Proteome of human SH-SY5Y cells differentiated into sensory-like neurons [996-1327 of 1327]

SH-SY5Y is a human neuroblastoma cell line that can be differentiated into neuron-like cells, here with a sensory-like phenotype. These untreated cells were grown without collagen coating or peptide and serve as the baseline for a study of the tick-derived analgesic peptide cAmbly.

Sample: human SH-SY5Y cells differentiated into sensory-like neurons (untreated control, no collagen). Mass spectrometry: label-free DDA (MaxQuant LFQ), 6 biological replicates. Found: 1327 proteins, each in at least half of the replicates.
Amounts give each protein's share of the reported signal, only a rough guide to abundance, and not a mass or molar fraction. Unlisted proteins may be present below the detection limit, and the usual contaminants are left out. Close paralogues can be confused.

| Gene name | Amount (ppm) |
| --- | --- |
| NCAM2 | 110 |
| DDX23 | 110 |
| KYAT3 | 110 |
| LETM1 | 110 |
| SSR4 | 110 |
| SMARCA4 | 110 |
| HIBADH | 110 |
| SKP1 | 110 |
| UPF1 | 110 |
| PRKCA | 110 |
| BAX | 110 |
| BUD31 | 110 |
| AIFM1 | 110 |
| AIMP2 | 110 |
| TIPRL | 110 |
| FXR2 | 110 |
| TSNAX | 110 |
| CHTOP | 110 |
| PRPS1/PRPS1L1 | 110 |
| NDUFS1 | 110 |
| NUP93 | 110 |
| RECQL | 110 |
| PFKP | 110 |
| CACNA2D2 | 110 |
| MT1M/MT1X/MT1E/… | 100 |
| HAT1 | 100 |
| ATP1B1 | 100 |
| PFAS | 100 |
| RPN2 | 100 |
| MARS1 | 100 |
| ZNF428 | 100 |
| PRXL2A | 100 |
| SART3 | 100 |
| SNX6 | 100 |
| PMVK | 100 |
| MYO1C | 100 |
| PRKACA | 100 |
| DDX39A | 100 |
| PRPF6 | 100 |
| TPP1 | 100 |
| PLIN3 | 99 |
| NANS | 99 |
| PSAT1 | 99 |
| EIF3E | 99 |
| ATP6V1E1 | 99 |
| UBA3 | 99 |
| MLEC | 98 |
| ETFA | 98 |
| CAMK2D/CAMK2A | 98 |
| TMED9 | 98 |
| MCM4 | 98 |
| ATP5MJ | 98 |
| GNPDA1 | 97 |
| TMT1A | 96 |
| HACD3 | 96 |
| ALDH5A1 | 96 |
| RBM39 | 96 |
| KIF5C | 95 |
| DNAJB1 | 95 |
| ANXA4 | 95 |
| VPS29 | 95 |
| RPA3 | 95 |
| YLPM1 | 95 |
| SRSF5 | 94 |
| RAB18 | 94 |
| CPSF7 | 94 |
| PYM1 | 93 |
| SEPHS1 | 93 |
| COPB1 | 93 |
| EIF3L | 93 |
| EIF3H | 93 |
| WBP2 | 93 |
| IAH1 | 93 |
| COPS3 | 93 |
| NDUFB10 | 92 |
| PPP2R5E | 92 |
| DECR1 | 92 |
| PAPSS1 | 92 |
| POR | 91 |
| SNW1 | 91 |
| CYCS | 91 |
| LAP3 | 91 |
| PRPF40A | 91 |
| NDUFS5 | 91 |
| SF3B5 | 91 |
| NDUFA13 | 91 |
| DYNLL2 | 90 |
| VAMP3 | 90 |
| NCBP1 | 90 |
| STUB1 | 89 |
| FARSB | 89 |
| DNAJB11 | 89 |
| MCTS1 | 89 |
| CRKL | 89 |
| COPB2 | 88 |
| COPS2 | 88 |
| CCDC47 | 88 |
| RANGAP1 | 88 |
| RNMT | 88 |
| EIF3F | 87 |
| GPS1 | 87 |
| TXNDC12 | 86 |
| NIT2 | 86 |
| GNL1 | 86 |
| TMEM43 | 84 |
| TCEA1 | 84 |
| ACIN1 | 84 |
| NUDT5 | 84 |
| NDUFA8 | 83 |
| GMPS | 83 |
| FARSA | 83 |
| HSD17B12 | 83 |
| RBM12 | 82 |
| CPNE3 | 82 |
| MSI2 | 82 |
| ZYX | 82 |
| DTYMK | 81 |
| ATP6V1G1 | 81 |
| SRSF11 | 81 |
| USP7 | 81 |
| IGFBP2 | 81 |
| KPNA2 | 81 |
| RAB8A | 80 |
| VCL | 80 |
| AIMP1 | 80 |
| ATXN10 | 79 |
| SCP2 | 79 |
| GCN1 | 78 |
| UQCRQ | 78 |
| PGM3 | 77 |
| MAB21L1/MAB21L2 | 77 |
| CMPK1 | 77 |
| ERO1A | 77 |
| DNM2 | 76 |
| PCOLCE | 76 |
| BZW1 | 76 |
| PNP | 76 |
| LARS1 | 75 |
| HUWE1 | 75 |
| UGP2 | 75 |
| PELP1 | 75 |
| NAE1 | 74 |
| ISYNA1 | 74 |
| CDC5L | 73 |
| GSTZ1 | 73 |
| PHYHIPL | 73 |
| NDUFA10 | 72 |
| IDH3A | 72 |
| MOGS | 72 |
| PRPF31 | 71 |
| CAPN1 | 71 |
| PMPCA | 71 |
| ATP7A | 71 |
| NUP210 | 71 |
| MACROD1 | 71 |
| FKBP8 | 70 |
| THOP1 | 69 |
| CETN2/CETN1 | 69 |
| CHMP5 | 68 |
| SMARCB1 | 68 |
| SRP68 | 67 |
| PPP3CA | 67 |
| NAPA | 66 |
| HSD17B4 | 66 |
| GSS | 66 |
| NDUFV2 | 66 |
| GGCT | 66 |
| PDS5B | 65 |
| C12orf57 | 65 |
| COPS6 | 65 |
| GNS | 64 |
| AP2M1 | 64 |
| GNAI1 | 63 |
| SMARCE1 | 63 |
| PGRMC2 | 63 |
| CZIB | 63 |
| PLBD2 | 63 |
| GSTM2 | 62 |
| EIF5 | 62 |
| UFD1 | 62 |
| LARP1 | 62 |
| SDCBP | 62 |
| BAG6 | 61 |
| EIF4G2 | 61 |
| CLASP2 | 61 |
| SEC24C | 60 |
| NIF3L1 | 60 |
| IPO7 | 60 |
| SNX3 | 59 |
| BSG | 59 |
| SAP18 | 59 |
| HEXB | 59 |
| NMT1 | 59 |
| ACOT1/ACOT2 | 58 |
| NAMPT | 58 |
| VPS4B | 57 |
| PHOX2A | 57 |
| TCF4 | 57 |
| HEXA | 57 |
| MRC2 | 57 |
| DHRS7 | 56 |
| SF3B6 | 56 |
| FKBP10 | 56 |
| HIBCH | 56 |
| CAPN2 | 55 |
| GSDME | 55 |
| LIMA1 | 55 |
| TMEM33 | 54 |
| PRPF4 | 54 |
| DKK2 | 54 |
| MAGED2 | 53 |
| DCLK1 | 53 |
| SEPTIN5 | 53 |
| TRAP1 | 53 |
| UBA6 | 53 |
| DIS3 | 52 |
| USO1 | 52 |
| CAD | 52 |
| COPS8 | 51 |
| SDHB | 51 |
| AGPAT1 | 51 |
| UBFD1 | 51 |
| LANCL1 | 50 |
| DLAT | 50 |
| POGZ | 50 |
| MAT2B | 50 |
| FABP5 | 49 |
| LPCAT1 | 49 |
| ADAMTS4 | 49 |
| PPP2R5D | 49 |
| FSD1 | 48 |
| COPS5 | 47 |
| CNN2 | 47 |
| ADSS2 | 46 |
| EDC4 | 46 |
| MRPL49 | 46 |
| LSM2 | 45 |
| SEMA3C | 45 |
| CTNNA2 | 44 |
| ZC3H4 | 44 |
| DNAJC8 | 44 |
| GMPPB | 44 |
| RANBP2 | 43 |
| PPA2 | 43 |
| ARSA | 43 |
| PIR | 43 |
| SRP72 | 42 |
| DDX42 | 42 |
| EIF2S2 | 41 |
| NDUFA12 | 41 |
| GON7 | 41 |
| RTCA | 41 |
| ATAD3A | 40 |
| SRP54 | 40 |
| OPA1 | 40 |
| ALDH16A1 | 39 |
| PTRH2 | 39 |
| NCKAP1 | 38 |
| CTNNBL1 | 38 |
| TPD52 | 37 |
| ATP6V0D1 | 37 |
| GPRIN1 | 37 |
| CSRP1 | 36 |
| ARSB | 36 |
| ANXA11 | 35 |
| CDK1 | 35 |
| NEFL | 35 |
| GOT1 | 35 |
| STAM | 34 |
| NUDCD3 | 34 |
| MCCC2 | 34 |
| TOMM22 | 34 |
| STT3A | 34 |
| PSMD5 | 34 |
| SAMM50 | 33 |
| FXR1 | 33 |
| HDHD2 | 33 |
| ETF1 | 33 |
| DDX21 | 32 |
| ACP2 | 31 |
| CTNND1 | 30 |
| RANBP3 | 30 |
| GTF2E1 | 30 |
| PICALM | 29 |
| CPT2 | 29 |
| CYB5R1 | 28 |
| MMUT | 28 |
| PTPN1 | 27 |
| L1CAM | 27 |
| COQ9 | 27 |
| NDUFA9 | 27 |
| SMCHD1 | 26 |
| DBT | 26 |
| TWF1 | 26 |
| SON | 26 |
| NUP155 | 26 |
| POLR2A | 25 |
| SYNJ2BP | 25 |
| UCHL5 | 25 |
| EIF3M | 25 |
| ACSL3 | 25 |
| NOMO3/NOMO1/NOMO2 | 24 |
| ZRANB2 | 24 |
| DPF2 | 23 |
| SKIC8 | 23 |
| AGPS | 23 |
| FAHD1 | 23 |
| PLOD3 | 22 |
| RMDN1 | 22 |
| MTX2 | 21 |
| CRNKL1 | 21 |
| EIF2AK2 | 21 |
| RIC8A | 21 |
| PRPSAP1 | 20 |
| MRPL24 | 20 |
| MTREX | 20 |
| ABAT | 20 |
| PIP4K2B | 20 |
| DCTPP1 | 19 |
| SEC11A | 19 |
| TFRC | 18 |
| NME3 | 16 |
| DHX30 | 14 |
| SACM1L | 13 |
| OGA | 12 |
| NT5DC2 | 12 |
| CD2BP2 | 12 |
| TMEM201 | 12 |
| FLII | 11 |
| UNC13D | 11 |
| TOM1 | 11 |
| HSPBP1 | 10 |